**Mus musculus Ubiquitin-conjugating enzyme E2 E1 (Ube2e1) [P52482]**

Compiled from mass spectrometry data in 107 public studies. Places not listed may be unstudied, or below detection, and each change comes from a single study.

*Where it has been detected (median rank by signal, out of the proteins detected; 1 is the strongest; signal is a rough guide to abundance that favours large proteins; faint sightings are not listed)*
Hepa 1-6 cells | no. 670 of 4500 (1 study)
Paneth cells | no. 750 of 4600 (1 study)
neural progenitor cells | no. 940 of 6300 (1 study)
Paneth cells (Mus musculus with Salmonella enterica) | no. 860 of 4600 (1 study)
pancreatic epithelial cells | no. 1200 of 5400 (1 study)
spinal cord stem cell cultures | no. 1300 of 4900 (1 study)
midbrain | no. 1400 of 5100 (1 study)
oocytes | no. 1500 of 4700 (2 studies, 1000 to 2000)
IMG microglial cells | no. 2000 of 7300 (1 study)
hematopoietic progenitor cells | no. 1900 of 6600 (1 study)
thymus | no. 1900 of 5700 (2 studies, 1700 to 2100)
E0771 cells | no. 2200 of 6000 (1 study)
MII oocytes | no. 2100 of 5200 (3 studies, 1600 to 3500)
small intestine | no. 2500 of 6900 (1 study)
Ba/F3 cells | no. 2000 of 4300 (2 studies, 1600 to 2400)
neocortex | no. 2200 of 5100 (1 study)
iKras PDAC cells | no. 2300 of 5100 (1 study)
paw skin | no. 2700 of 6900 (2 studies, 2100 to 3200)
preMegE bone marrow progenitors | no. 2100 of 4200 (1 study)
T cells | no. 2500 of 5700 (2 studies, 2400 to 2700)
γδT17 cells | no. 2600 of 6100 (1 study)
Hoxb8 progenitor cells | no. 2300 of 4800 (1 study)
1-cell embryo | no. 1700 of 2500 (1 study)
preCFU-E bone marrow progenitors | no. 2400 of 4400 (1 study)
lung adenocarcinoma cells | no. 2800 of 5500 (1 study)
natural killer cells | no. 2500 of 4600 (1 study)
small cell lung cancer cells | no. 2800 of 5700 (1 study)
pluripotent stem cells | no. 3100 of 7000 (1 study)
retina | no. 3300 of 7300 (1 study)
embryonic stem cells | no. 2800 of 5100 (8 studies, middle half 2500 to 3000)
retinal progenitor cells | no. 2700 of 4700 (1 study)
gonadal white adipocytes | no. 3500 of 7600 (1 study)
striatum | no. 3300 of 6500 (2 studies, 1500 to 5000)
bone marrow-derived macrophages | no. 3300 of 6300 (5 studies, 2300 to 5300)
CD8+ T cells | no. 3500 of 7100 (7 studies, 1000 to 4400)
neural retina | no. 3300 of 6200 (2 studies, 3100 to 3400)
MutuDC cells | no. 3000 of 5200 (1 study)
spermatogonia | no. 3300 of 5900 (2 studies, 2700 to 3800)
thoracic aorta | no. 3800 of 7900 (1 study)
CD4+ T cells | no. 3600 of 7100 (6 studies, 2500 to 4500)
cytotoxic T cells | no. 3300 of 5700 (4 studies, 3000 to 3700)
glomeruli | no. 4300 of 9700 (1 study)
cerebellum | no. 3300 of 5500 (1 study)
embryonic fibroblasts | no. 3800 of 6900 (8 studies, middle half 2900 to 4600)
B16 cells | no. 3400 of 5600 (1 study)
pancreatic islets | no. 3900 of 7200 (2 studies, 3000 to 4700)
LLC cells | no. 3400 of 5500 (1 study)
preosteoclasts | no. 3500 of 5600 (1 study)
spermatocytes | no. 3900 of 7000 (1 study)
spleen B cells | no. 3400 of 5300 (1 study)
activated splenocytes | no. 3400 of 5000 (1 study)
brain | no. 4300 of 8100 (2 studies, 3700 to 4800)
bEnd.3 cells | no. 3600 of 5600 (1 study)
BV-2 cells | no. 4100 of 7100 (2 studies, 3800 to 4500)
blood progenitor cells | no. 4500 of 8300 (1 study)
mast cells | no. 4000 of 6600 (1 study)
brown adipose tissue | no. 3600 of 5300 (1 study)
liver | no. 4100 of 6700 (2 studies)
spinal cord neural stem cells | no. 3700 of 5400 (1 study)
B cells | no. 4200 of 6000 (1 study)
testis | no. 5200 of 9500 (2 studies, 3900 to 6600)
round spermatids | no. 4500 of 7000 (1 study)
B16-F10 cells | no. 4800 of 7400 (1 study)
cortical neurons | no. 5400 of 8600 (1 study)
fibroblasts | no. 5300 of 7900 (1 study)

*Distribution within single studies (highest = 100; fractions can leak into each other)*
paw skin 100, dorsal root ganglion 53, dorsal spinal cord 34
fractions of neural stem cells: cytosol 100, whole 68, nucleus 27

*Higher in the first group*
LPS + IL-4 stimulation vs naive — primary B cells from mouse lymph nodes, activated in culture — 2.1-fold (n=3)
activated vs naive — primary B cells from mouse lymph nodes — 2.1-fold (n=3)
LPS and IL-4 (24 h) vs naive — CD19+ B cells sorted from lymph nodes of adult C57BL/6 mice — 2.1-fold (n=3)
anti-CD40 (40 h) vs naive — B cells purified from lymph nodes of adult C57BL/6 mice — 1.7-fold (n=3)
anti-CD40 + IL-4 (40 h) vs naive — B cells purified from lymph nodes of adult C57BL/6 mice — 2.1-fold (n=3)
anti-IgM (40 h) vs naive — B cells purified from lymph nodes of adult C57BL/6 mice — 1.8-fold (n=3)
anti-IgM + anti-CD40 (40 h) vs naive — B cells purified from lymph nodes of adult C57BL/6 mice — 2.2-fold (n=3); this study has 2 more such comparisons
CD3/CD28 activation for 48 h vs non-stimulated, empty vector — primary CD4+ T cells from mice transduced with an empty vector — 1.8-fold (n=4)
CD3/CD28 stimulation for 48 h vs not stimulated, Foxk1 knockout — CD8+ T cells from wild-type mice — 2.1-fold (n=4)
48 h of epiblast-like cell induction vs untreated — mouse embryonic stem cells (E14TG2a) differentiated towards epiblast-like cells — 2.3-fold (n=4)
72 h of epiblast-like cell induction vs untreated — mouse embryonic stem cells (E14TG2a) differentiated towards epiblast-like cells — 2.7-fold (n=4)
wild-type Citrobacter rodentium infection vs uninfected — intestinal epithelial cells isolated from the colon of mice — 1.5-fold (n=2)
postnatal day 15 vs day 10 — oocytes isolated from mouse ovaries — 1.7-fold (n=6)
round spermatids vs late diplotene spermatocytes — sorted male germ cells from mouse testis — 2.1-fold (n=3)

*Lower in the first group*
PD184352 (2 uM) vs no inhibitor, both GP33-stimulated for 24 h — CD8 T cells sorted from lymph nodes of P14 TCR-transgenic mice after in vitro peptide stimulation — 1.6-fold (n=3)
day 4 neutrophils vs day 0 progenitors, control cells — neutrophils differentiated from mouse Hoxb8 cells for 4 days vs mouse Hoxb8 cell-derived progenitors, before differentiation — 1.7-fold (n=3)
late 1-cell embryo vs MII oocyte — mouse oocytes and preimplantation embryos — 2.3-fold (n=3)
beta-cell Vps41 knockout vs floxed control — pancreatic islets of female mice — 1.7-fold (n=3)
zygotene vs leptotene spermatocytes — sorted male germ cells from mouse testis — 1.9-fold (n=3)
early diplotene vs late pachytene spermatocytes — sorted male germ cells from mouse testis — 1.7-fold (n=3)

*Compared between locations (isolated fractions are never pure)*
nucleus vs cytosol — mouse neural stem cells — 3.6-fold lower (n=4)
thymus vs spleen — Mus musculus — 2-fold higher (n=3)